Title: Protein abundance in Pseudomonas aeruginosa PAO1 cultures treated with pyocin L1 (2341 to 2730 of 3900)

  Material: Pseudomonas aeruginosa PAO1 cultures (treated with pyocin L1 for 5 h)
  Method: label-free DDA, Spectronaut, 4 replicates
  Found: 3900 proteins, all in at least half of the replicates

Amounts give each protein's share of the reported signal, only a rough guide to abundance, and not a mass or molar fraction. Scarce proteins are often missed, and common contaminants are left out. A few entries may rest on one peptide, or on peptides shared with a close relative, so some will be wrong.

gene	accession	name	share (ppm)
PA2989	Q9HZL5	PilZ domain-containing protein	38
PA1526	Q9I3I7	Probable transcriptional regulator	38
PA5074	Q9HUA9	Probable ATP-binding component of ABC transporter	38
PA2745	Q9I098	Probable hydrolase	38
PA1566	Q9I3F1	GS catalytic domain-containing protein	38
PA3717	Q9HXS4	Peptidyl-prolyl cis-trans isomerase	38
PA4188	Q9HWJ3	Dihydrodipicolinate synthase family protein	38
soxB	Q9HTE8	Sarcosine oxidase subunit beta	38
PA4827	Q9HUY3	Arylamine N-acetyltransferase	38
PA4607	Q9HVI2	DUF3015 domain-containing protein	38
carR	Q9I0I1	Response regulator protein CarR	38
PA5225	Q9HTW5	UPF0149 protein PA5225	38
pslJ	Q9I1M9	PslJ	38
cheB3	Q9HXT8	Protein-glutamate methylesterase/protein-glutamine glutaminase 3	38
PA4989	Q9HUH6	Probable transcriptional regulator	38
pchC	Q9HWG2	Pyochelin biosynthetic protein PchC	38
PA1500	Q9I3L2	Probable oxidoreductase	38
PA2682	Q9I0F6	carboxymethylenebutenolidase	38
PA3416	Q9HYI9	Probable pyruvate dehydrogenase E1 component, beta chain	38
eutC	Q9HX02	Ethanolamine ammonia-lyase small subunit	38
PA3268	Q9HYX3	Probable TonB-dependent receptor	37
PA4781	Q9HV27	Cyclic di-GMP phosphodiesterase PA4781	37
PA3670	Q9HXX0	Uncharacterized protein	37
PA0601	Q9I5T7	Probable two-component response regulator	37
PA2417	Q9I164	Probable transcriptional regulator	37
tag	Q9I7B6	DNA-3-methyladenine glycosidase I	37
PA3254	Q9HYY6	Probable ATP-binding component of ABC transporter	37
PA3053	Q9HZF5	Probable hydrolytic enzyme	37
hpaC	Q9HWT6	4-hydroxyphenylacetate 3-monooxygenase reductase component	37
PA2353	Q9I1C5	Cell division protein ZapE	37
bifA	Q9HW35	cyclic-guanylate-specific phosphodiesterase	37
PA1622	Q9I3A0	Probable hydrolase	37
priA	Q9HUC9	Primosomal protein N'	37
PA3695	Q9HXU5	Serine aminopeptidase S33 domain-containing protein	37
PA1675	Q9I350	Smr domain-containing protein	37
PA2721	Q9I0C1	PhnB-like domain-containing protein	37
PA3779	Q9HXL6	TRAP transporter substrate-binding protein DctP	37
PA4121	Q9HWR0	Fumarylacetoacetase-like C-terminal domain-containing protein	37
PA5186	Q9HU03	Probable iron-containing alcohol dehydrogenase	37
PA5293	Q9HTR1	Probable transcriptional regulator	37
xseA	Q9HXL8	Exodeoxyribonuclease 7 large subunit	37
PA4798	Q9HV11	UPF0157 protein PA4798	37
pstA	Q9HTJ5	Phosphate transport system permease protein PstA	37
rcpA	Q9HW96	RcpA	37
PA5285	Q9HTR9	Transcriptional regulator SutA RNAP-binding domain-containing protein	37
PA3757	Q9HXN8	Probable transcriptional regulator	37
PA4703	Q9HV94	TfoX C-terminal domain-containing protein	37
bdlA	Q9I3S1	Biofilm dispersion protein BdlA	37
PA5017	Q9HUF2	EAL domain-containing protein	37
PA1030	Q9I4U4	RES domain-containing protein	37
fliP	Q51468	Flagellar biosynthetic protein FliP	36
PA1234	Q9I4A4	Thioredoxin family protein	36
glcD	Q9HTK3	Glycolate oxidase subunit GlcD	36
wzt	G3XD58	ABC subunit of A-band LPS efflux transporter	36
PA2567	Q9I0R8	Cyclic di-GMP phosphodiesterase PA2567	36
corA	Q9HTT2	Magnesium/cobalt transport protein	36
plsB	Q9HXW7	Glycerol-3-phosphate acyltransferase	36
PA3888	Q9HXC5	Probable permease of ABC transporter	36
PA1611	Q9I3B1	histidine kinase	36
glgB	Q9I1W2	1,4-alpha-glucan branching enzyme GlgB	36
PA4181	Q9HWK0	B3/B4 tRNA-binding domain-containing protein	36
PA1790	Q9I2V2	tRNA-(Ms[2]io[6]A)-hydroxylase	36
PA2526	Q9I0V7	Probable Resistance-Nodulation-Cell Division (RND) efflux transporter	36
thiE	Q9HX40	Thiamine-phosphate synthase	36
wbpX	G3XCU3	Glycosyltransferase WbpX	36
PA3565	Q9HY52	Probable transcriptional regulator	36
PA3454	Q9HYF2	Probable acyl-CoA thiolase	36
PA0664	Q9I5Q7	Polymer-forming cytoskeletal protein	36
pvdD	Q9I182	Pyoverdine synthetase D	36
PA3197	Q9HZ43	SMC-Scp complex subunit ScpB	36
PA2469	Q9I113	Probable transcriptional regulator	36
PA1940	Q9I2G4	Catalase core domain-containing protein	36
pchR	P40883	Regulatory protein PchR	36
PA0784	Q9I5F4	Probable transcriptional regulator	36
moaD	Q9HX96	Molybdopterin synthase sulfur carrier subunit	35
PA1201	Q9I4D7	Probable transcriptional regulator	35
PA4327	Q9HW74	Tetratricopeptide repeat protein	35
PA3985	Q9HX35	DUF218 domain-containing protein	35
PA1860	Q9I2N5	Class I SAM-dependent methyltransferase	35
PA0182	Q9I6V0	Probable short-chain dehydrogenase	35
PA2864	Q9HZY2	DoxX family protein	35
carS	Q9I0I2	Sensor protein kinase CarS	35
nirF	Q51480	Protein NirF	35
PA5488	Q9HT83	Endonuclease/exonuclease/phosphatase domain-containing protein	35
grx	Q9HU55	Glutaredoxin	35
PA5509	Q9HT64	N-formylglutamate amidohydrolase	35
PA3079	Q9HZC9	SSD domain-containing protein	35
PA0484	Q9I634	Glycine cleavage system transcriptional repressor	35
PA5187	Q9HU02	Probable acyl-CoA dehydrogenase	35
PA0124	Q9I708	Type II toxin-antitoxin system RelE/ParE family toxin	35
PA1035	Q9I4T9	Water stress and hypersensitive response domain-containing protein	35
bioC	Q9I615	Malonyl-[acyl-carrier protein] O-methyltransferase	35
PA1607	Q9I3B4	HTH hxlR-type domain-containing protein	34
pmtA	Q9I5E0	Phospholipid methyltransferase	34
tusD	Q9I0N3	Sulfurtransferase TusD homolog	34
desA	Q9I6K4	Delta-9 fatty acid desaturase, DesA	34
PA4145	Q9HWN6	Probable transcriptional regulator	34
PA3784	Q9HXL1	Natural product biosynthesis protein	34
uppP	Q9I2E5	Undecaprenyl-diphosphatase	34
PA1024	Q9I4V0	NADH:quinone reductase	34
PA1679	Q9I346	N-acetyltransferase	34
PA1593	Q9I3C8	Thioesterase domain-containing protein	34
PA2523	G3XD16	Probable two-component response regulator	34
cmoM	Q9HV18	tRNA 5-carboxymethoxyuridine methyltransferase	34
uvrB	P72174	UvrABC system protein B	34
PA2047	Q9I268	Probable transcriptional regulator	34
PA4624	Q9HVG7	POTRA domain-containing protein	34
PA2368	Q9I1B1	IraD/Gp25-like domain-containing protein	34
ldhA	Q9I530	D-lactate dehydrogenase (Fermentative)	34
acyP	Q9I504	Acylphosphatase	34
tusC	Q9I0N2	Protein TusC homolog	34
PA1128	Q9I4K7	Probable transcriptional regulator	34
ampDh3	Q9I5D1	N-acetylmuramoyl-L-alanine amidase	34
PA0578	Q9I5V9	GatB/YqeY domain-containing protein	34
nuoN	Q9I0I9	NADH-quinone oxidoreductase subunit N	34
PA1353	Q9I3Z1	Glyoxalase/fosfomycin resistance/dioxygenase domain-containing protein	34
ccoN2	Q9I3G0	cytochrome-c oxidase	34
PA1243	Q9I495	histidine kinase	34
PA2329	Q9I1E9	Probable ATP-binding component of ABC transporter	34
PA0475	Q9I643	Probable transcriptional regulator	34
xcpP	Q51575	Type II secretion system protein N	34
PA4533	Q9HVP4	FAD/FMN-containing dehydrogenase	34
PA1961	Q9I2E3	Probable transcriptional regulator	34
dut	Q9HTN3	Deoxyuridine 5'-triphosphate nucleotidohydrolase	34
parS	Q9I2U4	histidine kinase	33
pncB2	Q9HW26	Nicotinate phosphoribosyltransferase 2	33
dnaG	Q9I5W0	DNA primase	33
rpmE2	Q9HY25	Large ribosomal subunit protein bL31B	33
PA0290	Q9I6K0	Diguanylate cyclase	33
PA4543	P33663	Purine nucleoside phosphorylase PA4543	33
PA2449	Q9I133	HTH-type transcriptional regulatory protein TyrR	33
PA1413	Q9I3T1	Probable transcriptional regulator	33
PA5397	Q9HTG7	4-vinyl reductase 4VR domain-containing protein	33
PA1441	Q9I3Q6	Flagellar hook-length control protein-like C-terminal domain-containing protein	33
tesA	Q9HZY8	Esterase TesA	33
PA0165	Q9I6W7	Nucleoside-binding outer membrane protein	33
PA0981	Q9I4Y8	Uncharacterized protein	33
PA1639	Q9I386	DUF4893 domain-containing protein	33
motD	G3XD90	MotD	33
PA0789	Q9I5E9	Probable amino acid permease	33
tonB	Q51368	Protein TonB	33
ctpL	Q9HUW6	Methyl-accepting chemotaxis protein CtpL	33
PA0797	Q9I5E1	Probable transcriptional regulator	33
PA5075	Q9HUA8	Probable permease of ABC transporter	33
PA2171	Q9I1U4	Hemerythrin-like domain-containing protein	33
nalD	Q9HY46	NalD	33
PA3122	Q9HZA2	Probable transcriptional regulator	33
PA0605	Q9I5T3	Probable permease of ABC transporter	33
flgI	Q9I4P5	Flagellar P-ring protein	33
cobN	Q9HZQ3	Aerobic cobaltochelatase subunit CobN	33
exsD	Q9I321	Transcriptional antiactivator ExsD	33
rmuC	Q9I4U3	DNA recombination protein RmuC homolog	32
mgtE	Q9I544	Magnesium transporter MgtE	32
PA2152	Q9I1W3	maltose alpha-D-glucosyltransferase	32
gbt	Q9HZC6	Glycine betaine transmethylase	32
PA5400	Q9HTG4	Probable electron transfer flavoprotein alpha subunit	32
PA2352	Q9I1C6	Probable glycerophosphoryl diester phosphodiesterase	32
PA4644	Q9HVE8	Cupin fold metalloprotein, WbuC family	32
PA0743	Q9I5I6	NAD-dependent L-serine dehydrogenase	32
PA2031	Q9I284	DUF1127 domain-containing protein	32
polB	Q9I2L1	DNA polymerase	32
PA2761	Q9I082	Transmembrane protein	32
PA1895	Q9I2K2	Uncharacterized protein	32
PA1960	Q9I2E4	CSD domain-containing protein	32
dusA	Q9I048	tRNA-dihydrouridine(20/20a) synthase	32
PA1652	Q9I373	Transmembrane protein	32
ftsW	Q9HW00	Probable peptidoglycan glycosyltransferase FtsW	32
PA4371	Q9HW31	Cytochrome c domain-containing protein	32
PA4738	Q9HV61	UPF0337 protein PA4738	32
PA4012	Q9HX15	Lon N-terminal domain-containing protein	32
PA4521	G3XD69	AmpE protein	32
PA1103	Q9I4N2	Probable flagellar assembly protein	32
cobJ	Q9HZU4	Precorrin-3 methylase CobJ	32
PA0663	Q9I5Q8	Transmembrane protein	32
aroQ	Q9HU05	Monofunctional chorismate mutase	32
msrP	Q9HVA4	Protein-methionine-sulfoxide reductase catalytic subunit MsrP	32
rhlA	Q51559	3-(3-hydroxydecanoyloxy)decanoate synthase	32
PA2173	Q9I1U2	DUF2892 domain-containing protein	32
PA2822	Q9I021	GAF domain-containing protein	32
PA4879	Q9HUT4	AsmA domain-containing protein	32
PA1889	Q9I2K8	Lipoprotein	31
PA4508	Q9HVR3	Probable transcriptional regulator	31
PA3041	Q9HZG7	Transmembrane protein	31
PA1089	Q9I4P0	phosphoserine phosphatase	31
ureB	Q9HUU6	Urease subunit beta	31
PA4577	Q9HVK7	Uncharacterized protein	31
cti	Q9I2P9	Cis/trans isomerase	31
PA2980	Q9HZM4	UPF0434 protein PA2980	31
pcaF	Q9I6R0	Beta-ketoadipyl-CoA thiolase	31
holC	O68823	DNA polymerase III subunit chi	31
PA1859	Q9I2N6	Probable transcriptional regulator	31
sbcC	Q9HWB8	Nuclease SbcCD subunit C	31
PA2909	Q9HZT8	Cobalt-precorrin-6A reductase	31
lpxK	Q9HZM3	Tetraacyldisaccharide 4'-kinase	31
PA3889	Q9HXC4	Glycine-betaine-binding protein	31
folK	Q9HV71	2-amino-4-hydroxy-6-hydroxymethyldihydropteridine pyrophosphokinase	31
gbcB	Q9HTF3	Glycine betaine monooxygenase reductase subunit	31
PA1465	Q9I3P7	DUF2802 domain-containing protein	31
PA3012	Q9HZJ4	DUF1653 domain-containing protein	31
PA4312	Q9HW89	DUF2334 domain-containing protein	31
plsX	Q9HZN5	Phosphate acyltransferase	31
tse3	Q9HYC5	Peptidoglycan muramidase Tse3	31
bpt	Q9I0M0	Aspartate/glutamate leucyltransferase	31
PA1872	G3XD32	Peptidase	31
cobB2	Q9I4E1	NAD-dependent protein deacylase 2	31
mtnC	Q9I340	Enolase-phosphatase E1	31
PA5519	Q9HT54	HotDog ACOT-type domain-containing protein	31
PA0542	Q9I5Z4	DUF1090 domain-containing protein	31
PA2264	Q9I1K9	Gluconate 2-dehydrogenase subunit 3 family protein	31
PA3087	Q9HZC1	Calcineurin-like phosphoesterase domain-containing protein	31
PA0101	Q9I731	TIGR02270 family protein	31
PA1367	Q9I3X7	PhzF family phenazine biosynthesis protein	31
PA3895	Q9HXB8	Probable transcriptional regulator	30
pelC	Q9HZE6	PelC	30
PA3783	Q9HXL2	Isochorismatase-like domain-containing protein	30
lasI	P33883	Acyl-homoserine-lactone synthase	30
PA5155	Q9HU29	Arginine ABC transporter permease protein ArtM	30
PA2166	Q9I1U9	DUF3509 domain-containing protein	30
PA4488	Q9HVT3	DUF2300 domain-containing protein	30
pcaB	Q9I6Q8	3-carboxy-cis,cis-muconate cycloisomerase	30
tsi3	Q9HYC4	Immune protein Tsi3	30
PA0949	Q9I509	NAD(P)H dehydrogenase (quinone)	30
PA0859	Q9I582	DSBA-like thioredoxin domain-containing protein	30
ladS	Q9HX42	histidine kinase	30
aprD	Q03024	Alkaline protease secretion ATP-binding protein AprD	30
recX	P37860	Regulatory protein RecX	30
PA1644	Q9I381	Flavin reductase like domain-containing protein	30
PA2475	Q9I107	Probable cytochrome P450	30
PA1335	Q9I409	Probable two-component response regulator	30
PA3952	Q9HX64	DUF2076 domain-containing protein	30
PA3135	Q9HZ90	Probable transcriptional regulator	30
PA2839	Q9I004	Extradiol ring-cleavage dioxygenase class III enzyme subunit B domain-containing protein	30
phuT	Q9HV90	Heme-transport protein, PhuT	30
PA0600	Q9I5T8	Oxygen sensor histidine kinase NreB	30
PA0448	Q9I670	Probable transcriptional regulator	30
PA5177	Q9HU12	Probable hydrolase	30
birA	Q9HWC0	Bifunctional ligase/repressor BirA	30
PA5522	Q9HT51	Probable glutamine synthetase	30
lpxO1	Q9HVQ9	Lipopolysaccharide biosynthetic protein LpxO1	30
PA1309	Q9I435	Probable transcriptional regulator	30
flgL	Q9I4P2	Flagellar hook-associated protein type 3 FlgL	30
PA1876	Q9I2M1	Probable ATP-binding/permease fusion ABC transporter	30
PA3074	Q9HZD4	VWFA domain-containing protein	30
metR	Q9HY39	HTH-type transcriptional regulator MetR	30
PA0951	Q9I507	UPF0761 membrane protein PA0951	30
PA2371	Q9I1A8	Probable ClpA/B-type protease	29
PA2588	Q9I0P9	Probable transcriptional regulator	29
PA0364	Q9I6D0	Probable oxidoreductase	29
PA1241	Q9I497	Probable transcriptional regulator	29
PA1469	Q9I3P3	Laccase domain-containing protein	29
PA0855	Q9I586	DUF2804 domain-containing protein	29
PA4233	Q9HWG1	Probable major facilitator superfamily (MFS) transporter	29
lpd3	Q9HUY1	Dihydrolipoyl dehydrogenase 3	29
PA1417	Q9I3S7	Probable decarboxylase	29
hemD	P48246	Uroporphyrinogen-III synthase	29
dauR	Q9HXE2	Transcriptional regulator DauR	29
PA4170	Q9HWL1	FAD/NAD(P)-binding domain-containing protein	29
sfsA	Q9HV77	Sugar fermentation stimulation protein homolog	29
bolA	Q9I584	Morphogene protein BolA	29
rcpC	Q9HW95	RcpC	29
PA2771	Q9I072	diguanylate cyclase	29
PA0207	Q9I6T1	Probable transcriptional regulator	29
tam	Q9I0S1	Trans-aconitate 2-methyltransferase	29
ccoQ1	E1JGJ6	Cytochrome c oxidase, cbb3-type, CcoQ subunit	29
PA1680	Q9I345	Serine aminopeptidase S33 domain-containing protein	29
PA3694	Q9HXU6	Lipoprotein	29
PA4340	Q9HW61	Lipid/polyisoprenoid-binding YceI-like domain-containing protein	29
PA3734	Q9HXQ8	Adenylate cyclase	29
glnD	Q9Z9H0	Bifunctional uridylyltransferase/uridylyl-removing enzyme	29
ftsL	Q9HVZ6	Cell division protein FtsL	29
hpcD	Q9HWQ6	5-carboxymethyl-2-hydroxymuconate isomerase	29
PA3827	Q9HXH5	LPS export ABC transporter permease LptG	29
narL	Q9HXD3	Two-component response regulator NarL	29
ptsH	Q9HVV2	Phosphocarrier protein HPr	29
bioF	Q9I617	8-amino-7-oxononanoate synthase	29
xdhB	Q9I3J0	Xanthine dehydrogenase	29
PA4504	Q9HVR7	Probable permease of ABC transporter	29
cobI	Q9HZU3	Precorrin-2 C(20)-methyltransferase	29
PA0118	Q9I714	2-hydroxychromene-2-carboxylate isomerase	29
PA2801	Q9I042	Acyl-CoA thioesterase	28
mcpK	Q9HUB1	Methyl-accepting chemotaxis protein McpK	28
pslL	Q9I1M7	Acyltransferase 3 domain-containing protein	28
nirQ	Q51481	Denitrification regulatory protein NirQ	28
PA4463	Q9HVV5	Ribosome hibernation promoting factor	28
PA1451	Q9I3Q0	TPM domain-containing protein	28
PA2251	Q9I1L8	XRE family transcriptional regulator	28
glgE	Q9I1W4	Alpha-1,4-glucan:maltose-1-phosphate maltosyltransferase	28
PA1933	Q9I2H1	Probable hydroxylase large subunit	28
secE	Q9HWC3	Protein translocase subunit SecE	28
miaA	Q9HUL9	tRNA dimethylallyltransferase	28
PA1516	Q9I3J7	2-oxo-4-hydroxy-4-carboxy-5-ureidoimidazoline decarboxylase	28
ybeY	Q9HX37	Endoribonuclease YbeY	28
PA2527	Q9I0V6	Probable Resistance-Nodulation-Cell Division (RND) efflux transporter	28
flgH	Q9I4P6	Flagellar L-ring protein	28
PA4578	Q9HVK6	DUF3015 domain-containing protein	28
PA2790	Q9I053	Lipoprotein	28
lldA	Q9I197	L-lactate dehydrogenase	28
PA5179	Q9HU10	Probable transcriptional regulator	28
PA4380	Q9HW22	histidine kinase	28
PA1595	Q9I3C6	Biotin protein ligase C-terminal domain-containing protein	28
PA1220	Q9I4B8	Condensation domain-containing protein	28
rimI	Q9HVB7	[Ribosomal protein bS18]-alanine N-acetyltransferase	28
PA3762	Q9HXN3	NGG1p interacting factor NIF3	27
PA5196	Q9HTZ3	Putative ATP-dependent zinc protease domain-containing protein	27
algH	Q9RQ16	UPF0301 protein AlgH	27
pvdL	Q9I157	PvdL	27
ccpA	P14532	Cytochrome c551 peroxidase	27
PA1728	Q9I309	Regulator of ribonuclease activity B domain-containing protein	27
PA0048	Q9I784	Probable transcriptional regulator	27
sspB	Q9HVY8	Stringent starvation protein B	27
PA2436	Q9I146	Secreted protein	27
aruI	Q9HUI8	Probable 2-ketoarginine decarboxylase AruI	27
dsbE	Q9I3N1	Thiol:disulfide interchange protein DsbE	27
folX	Q9HYG7	Dihydroneopterin triphosphate 2'-epimerase	27
mexT	Q9I0Z0	Transcriptional regulator MexT	27
PA3961	Q9HX55	Probable ATP-dependent helicase	27
rhlC	Q9I4K5	Rhamnosyltransferase 2	27
PA2911	Q9HZT6	Probable TonB-dependent receptor	27
PA3124	Q9HZA0	Probable transcriptional regulator	27
gltP	Q9HT91	Probable proton/glutamate-aspartate symporter	27
bkdR	Q9I1M3	Bkd operon transcriptional regulator	27
PA1578	Q9I3D9	Transmembrane protein	27
PA2115	Q9I200	Probable transcriptional regulator	27
PA3860	Q9HXE6	Probable AMP-binding enzyme	27
bfmS	Q9HWS6	Signal transduction histidine-protein kinase/phosphatase MprB	27
PA3794	Q9HXK3	MFS transporter	27
PA1213	Q9I4C5	TauD/TfdA-like domain-containing protein	27
waaL	Q9HUG6	O-antigen ligase	27
pvdN	G3XCY5	cysteine desulfurase	27
PA4114	Q9HWR6	Spermidine acetyltransferase	27
cobB	Q9I471	Hydrogenobyrinate a,c-diamide synthase	27
folB	Q9I5V5	7,8-dihydroneopterin aldolase	27
PA2533	Q9I0V1	Probable sodium:alanine symporter	27
PA2816	Q9I027	Uncharacterized protein	27
PA0098	Q9I734	3-oxoacyl-ACP synthase	27
PA3233	Q9HZ07	Cyclic nucleotide-binding/CBS domain-containing protein	27
PA5471	Q9HT99	3'-phosphate/5'-hydroxy nucleic acid ligase	27
morA	Q9HVI8	Motility regulator	27
PA4965	Q9HUK0	TIGR02281 family clan AA aspartic protease	27
cobC	Q9I468	Threonine-phosphate decarboxylase	27
glcC	Q9HTK2	Transcriptional regulator GlcC	27
earP	Q9HZZ1	Protein-arginine rhamnosyltransferase	27
PA3945	Q9HX71	N-acetyltransferase domain-containing protein	27
PA3844	Q9HXG2	GST N-terminal domain-containing protein	27
PA3709	Q9HXT2	Probable major facilitator superfamily (MFS) transporter	26
PA1788	Q9I2V4	DUF1289 domain-containing protein	26
phnB	P09786	Anthranilate synthase component 2, pyocyanine specific	26
PA5194	Q9HTZ5	Phosphatidic acid phosphatase type 2/haloperoxidase domain-containing protein	26
pcpS	Q9I4H2	Enterobactin synthase component D	26
PA1371	Q9I3X3	DUF2290 domain-containing protein	26
ppiC1	Q9I2B3	Peptidyl-prolyl cis-trans isomerase C	26
PA5520	Q9HT53	Tetratricopeptide repeat protein	26
PA0386	Q9I6A9	Heme chaperone HemW	26
PA2270	Q9I1K3	Probable transcriptional regulator	26
tse6	Q9I739	NAD(P)(+) glycohydrolase toxin Tse6	26
PA4486	Q9HVT5	Carboxymuconolactone decarboxylase-like domain-containing protein	26
PA0941	Q9I517	Thioredoxin-like fold domain-containing protein	26
PA5137	Q9HU47	Solute-binding protein family 3/N-terminal domain-containing protein	26
PA2855	Q9HZY9	Uncharacterized protein	26
PA4090	Q9HWT8	DUF2218 domain-containing protein	26
pigA	G3XCZ8	Heme oxygenase PigA	26
PA1210	Q9I4C8	Putative quercetin 2,3-dioxygenase PA1210	26
PA3424	Q9HYI1	FAD dependent oxidoreductase domain-containing protein	26
chpC	G3XD95	Probable chemotaxis protein	26
PA3787	Q9HXK8	M23 family metallopeptidase	26
PA4780	Q9HV28	non-specific serine/threonine protein kinase	26
PA1398	Q9I3U6	Lipoprotein	26
PA1504	Q9I3K8	Probable transcriptional regulator	26
PA1533	Q9I3I0	Nucleoid-associated protein PA1533	26
PA4182	Q9HWJ9	FMN-binding negative transcriptional regulator	26
PA2716	Q9I0C6	Probable FMN oxidoreductase	26
PA0041	Q9I791	Probable hemagglutinin	26
str	Q9I2N7	Streptomycin 3''-phosphotransferase	26
cheY	Q51455	Chemotaxis protein CheY	26
PA1488	Q9I3M4	FAD/NAD(P)-binding domain-containing protein	26
PA4986	Q9HUH9	Probable oxidoreductase	26
PA4029	Q9HWZ8	VTT domain-containing protein	26
ruvC	Q51424	Crossover junction endodeoxyribonuclease RuvC	26
PA2441	Q9I141	Uncharacterized protein	26
PA2160	Q9I1V5	Probable glycosyl hydrolase	26
uraA	Q9HVE5	Uracil permease	26
PA0541	Q9I5Z5	Cytochrome c	26
PA3367	Q9HYN4	Lipoprotein	26
PA1486	Q9I3M6	S58 family peptidase	26
PA1943	Q9I2G1	N-acetyltransferase domain-containing protein	26
PA3067	Q9HZE1	Probable transcriptional regulator	26
prtR	Q06553	HTH-type transcriptional regulator PrtR	26
gluQ	Q9HV75	Glutamyl-Q tRNA(Asp) synthetase	26
atuB	Q9HZW0	Peroxisomal trans-2-enoyl-CoA reductase	26
alkA	Q9I339	DNA-3-methyladenine glycosylase II	25